DMWD – Dystrophia myotonica WD repeat-containing protein, Homo sapiens [Q09019]

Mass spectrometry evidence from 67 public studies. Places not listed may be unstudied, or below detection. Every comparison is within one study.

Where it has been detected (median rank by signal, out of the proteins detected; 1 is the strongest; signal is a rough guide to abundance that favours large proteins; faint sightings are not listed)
* prefrontal cortex — #1700 of 8500 (1 study)
* perirhinal cortex — #1700 of 4900 (1 study)
* germinal vesicle oocytes — #2000 of 6000 (1 study)
* 2-cell embryo — #2000 of 6100 (1 study)
* entorhinal cortex — #1900 of 4800 (1 study)
* CA1 region of hippocampus — #2100 of 5300 (1 study)
* blastocyst — #2500 of 5800 (1 study)
* premotor cortex — #2100 of 3700 (1 study)
* temporal cortex — #2500 of 4800 (2 studies, 2100 to 2900)
* substantia nigra — #2600 of 5000 (2 studies)
* hippocampus — #2400 of 4200 (3 studies, 1700 to 2500)
* brain — #2800 of 5100 (3 studies, 1600 to 3600)
* iPSC-derived retinal pigment epithelium — #3500 of 7600 (1 study)
* cerebral cortex — #3000 of 5500 (3 studies, 500 to 3500)
* white matter — #2500 of 3600 (3 studies, 850 to 4700)
* cerebral organoids — #3600 of 6100 (1 study)
* iPSC-derived dopaminergic neurons — #4300 of 8800 (1 study)
* IMR-90 cells — #4700 of 8800 (1 study)
* hippocampal graft (Homo sapiens with Mus musculus) — #4500 of 7600 (1 study)
* HEK293T cells — #4800 of 8600 (3 studies, 2600 to 7000)
* HEK293 cells — #4600 of 7400 (6 studies, 2900 to 6200)
* Huh7 cells — #5800 of 10000 (2 studies, 5200 to 6500)
* glioblastoma — #5300 of 8300 (2 studies, 3700 to 6800)
* D283 Med cells — #6000 of 9600 (1 study)
* iPSC-derived neural cells — #5600 of 8300 (1 study)
* 1321N1 cells — #6400 of 11000 (1 study)
* medulloblastoma — #5600 of 8200 (1 study)
* medulloblastoma tumor — #5700 of 8300 (1 study)
* kidney tubular epithelial cells — #6200 of 9200 (1 study)
* HCT116 cells — #6900 of 11000 (1 study)
* SK-MEL-28 cells — #7200 of 11000 (1 study)

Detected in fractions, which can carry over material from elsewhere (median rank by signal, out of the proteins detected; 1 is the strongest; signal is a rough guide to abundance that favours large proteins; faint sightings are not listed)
* angular gyrus, sarkosyl-insoluble fraction — #860 of 7500 (1 study)

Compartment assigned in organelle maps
* cytosol — SGBS preadipocytes
* plasma membrane (UniProt gives cytoplasm and nucleus) — iNeurons

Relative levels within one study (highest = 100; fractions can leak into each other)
* HCC1419 cells 100, HCC1143 cells 85, HCC38 cells 64, CAL-51 cells 55, down to MDA-MB-157 cells 37
* COG-LL-356h cells 100, TALL-104 cells 98, KOPN-8 cells 88, SEM cells 86, down to COG-LL-394h cells 27

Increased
* human A375 melanoma cells | BRAF inhibitor-resistant vs sensitive A375 cells | 2x (n=3)
* human A431 epidermoid carcinoma cells | gefitinib (48 h) vs untreated, both with BCL6 siRNA | 1.8x (n=3)
* primary B cells isolated from human peripheral blood and cultured | EBV infection (14 days) vs uninfected | 1.8x (n=3)
* 10-week cortical organoids differentiated from human induced pluripotent stem cells vs human induced pluripotent stem cells (UCLiOO017-A-1 line) | cortical organoids (IDMA medium) vs undifferentiated iPSCs | quantified only in IDMA organoid (n=3)
* 10-week cortical organoids differentiated from human induced pluripotent stem cells vs human induced pluripotent stem cells (UCLiOO017-A-1 line) | cortical organoids (BrainPhys medium) vs undifferentiated iPSCs | quantified only in BrainPhys organoid (n=3)
* human HCT116 cells with auxin-inducible degron-tagged UPF1 | auxin-induced UPF1 depletion (6 h) vs DMSO | 1.6x (n=4)
* human HCT116 cells with auxin-inducible degron-tagged UPF1 | auxin-induced UPF1 depletion (12 h) vs DMSO | 1.5x (n=3)
* human HCT116 cells with auxin-inducible degron-tagged UPF1 | auxin-induced UPF1 depletion (24 h) vs DMSO | 1.6x (n=4)
* human hiPSC-derived Ngn2-induced neurons vs human hiPSCs | Ngn2-induced neurons (18 days) vs hiPSCs | 11x (n=2)
* H9 human embryonic stem cells differentiating into induced neurons by NGN2 induction | day 1 vs day 0 of neuronal differentiation | 1.5x (n=2)
* H9 human embryonic stem cells differentiating into induced neurons by NGN2 induction | day 2 vs day 0 of neuronal differentiation | 1.4x (n=2)
* H9 human embryonic stem cells differentiating into induced neurons by NGN2 induction | day 4 vs day 0 of neuronal differentiation | 1.8x (n=2)
* H9 human embryonic stem cells differentiating into induced neurons by NGN2 induction | day 6 vs day 0 of neuronal differentiation | 2.3x (n=2); this study has 3 more such comparisons
* human iPSC-derived cells carrying doxycycline-inducible NGN2, cultured feeder-free | day 7 of neuronal induction vs undifferentiated iPSCs | quantified only in Day 7 neurons (n=3)
* human iPSC-derived cells carrying doxycycline-inducible NGN2, cultured feeder-free | day 14 of neuronal induction vs undifferentiated iPSCs | quantified only in Day 14 neurons (n=3)
* human KOLF2.1J iPSCs differentiated into neurons in culture | day 7 of neuronal differentiation vs undifferentiated iPSCs | 2.4x (n=5)
* human KOLF2.1J iPSCs differentiated into neurons in culture | day 10 of neuronal differentiation vs undifferentiated iPSCs | 3.4x (n=5)
* human KOLF2.1J iPSCs differentiated into neurons in culture | day 14 of neuronal differentiation vs undifferentiated iPSCs | 3.4x (n=5)
* human KOLF2.1J iPSCs differentiated into neurons in culture | day 21 of neuronal differentiation vs undifferentiated iPSCs | 3.9x (n=5)
* human KOLF2.1J iPSCs differentiated into neurons in culture | day 28 of neuronal differentiation vs undifferentiated iPSCs | 4.1x (n=5)
* human K029A melanoma cells | chronic BRAF-inhibitor resistant vs parental, both DMSO-treated | 2.1x (n=3)
* human OCI-Ly8 diffuse large B cell lymphoma cells | EZH2 inhibitor vs DMSO | 2.1x (n=4)
* human OCI-Ly8 diffuse large B cell lymphoma cells | DOT1L inhibitor plus EZH2 inhibitor vs DMSO | 1.7x (n=4)
* human ReNcell neural stem cells differentiated into neurons | day 3 vs day 0 of neuronal induction, 2D culture | 1.5x (n=2)
* human ReNcell neural stem cells differentiated into neurons | day 8 vs day 0 of neuronal induction, 2D culture | 1.7x (n=2)
* human ReNcell neural stem cells differentiated into neurons | day 18 vs day 0 of neuronal induction, 2D culture | 2.1x (n=2)
* human SEM B-cell acute lymphoblastic leukemia cells carrying an auxin-inducible degron on CTCF | CTCF degradation by IAA (12 h) vs untreated | 1.5x (n=3)
* human SEM B-cell acute lymphoblastic leukemia cells carrying an auxin-inducible degron on CTCF | CTCF degradation by IAA (24 h) vs untreated | 1.3x (n=3)
* human SEM B-cell acute lymphoblastic leukemia cells carrying an auxin-inducible degron on CTCF | CTCF degradation by IAA (48 h) vs untreated | 1.8x (n=3)

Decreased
* cultured human cells | covalent PIN1 inhibitor CL41 vs DMSO | 1.6x (n=2)
* human HEK293T cells | miR-34a vs negative control siRNA | 1.4x (n=5)
* human HEK293T cells | abasic-modified miR-34a vs negative control siRNA | 1.4x (n=5)
* proliferative early-passage human IMR90 lung fibroblasts | DMAG-17 (3 days) vs untreated | 1.8x (n=3)
* small extracellular vesicles from the supernatant of human iPSC-derived astrocytes | JC polyomavirus infection (day 14) vs mock infection | 2.1x (n=4)
* small extracellular vesicles from the supernatant of human iPSC-derived astrocytes | JC polyomavirus infection (day 21) vs mock infection | 2.2x (n=4)
* small extracellular vesicles from the supernatant of human iPSC-derived astrocytes | JC polyomavirus infection (day 28) vs mock infection | 1.9x (n=4)
* human induced pluripotent stem cells differentiated into keratinocytes in culture | day 17 of differentiation vs day 0 | 1.7x (n=5)
* in vitro differentiated human SGBS adipocytes | 10 µM TBBPA vs DMSO (8 days) | 2.2x (n=4)

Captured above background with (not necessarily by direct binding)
* anti-GFP pull-downs from human HEK293T cells transiently expressing GFP-fusion proteins | GFP-TRIB2 pull-down vs GFP alone | quantified only in TRIB2 (n=3)
* GFP-trap pull-downs from human RPE1 WDR34-knockout cells stably expressing GFP-tagged proteins, after DSP cross-linking | GFP-WDR34 wild type pull-down vs GFP alone | 2x (n=3)

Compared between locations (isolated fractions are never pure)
* laser-microdissected formalin-fixed post-mortem human brain tissue | white matter vs cortex in control brain | 1.8x lower (n=3)

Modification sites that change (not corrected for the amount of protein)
* S495 phosphorylation (Q09019): differentiated human SGBS adipocytes at day 12 vs human SGBS preadipocytes | differentiated adipocytes (solvent) vs preadipocytes | 2.2x higher (n=4)
* S495 phosphorylation (Q09019): human pluripotent stem cells differentiating into cerebral organoids | 8 days vs 0 min of differentiation | 1.5x higher (n=4)
* S545 phosphorylation (Q09019): human BT-474 cells | 10% serum (10 min) vs untreated | 2.2x higher (n=4)
* S545 phosphorylation (Q09019): human RPE1 epithelial cells | DYRK1B-SFB overexpression (doxycycline, 36 h) vs DYRK1B control line | 2x higher (n=2)
* T115 phosphorylation (Q09019): human ML-1 cells | 10% serum (10 min) vs untreated | 5.3x higher (n=4)
* T459 phosphorylation (Q09019): human cardiac myocytes (HCM) in culture | 10% serum (10 min) vs untreated | 6.8x higher (n=4)
* T459 phosphorylation (Q09019): human DLD-1 cells | 10% serum (10 min) vs untreated | 8.8x lower (n=4)
* T461 phosphorylation (Q09019): human pluripotent stem cells differentiating into cerebral organoids | 8 days vs 0 min of differentiation | 1.9x higher (n=4)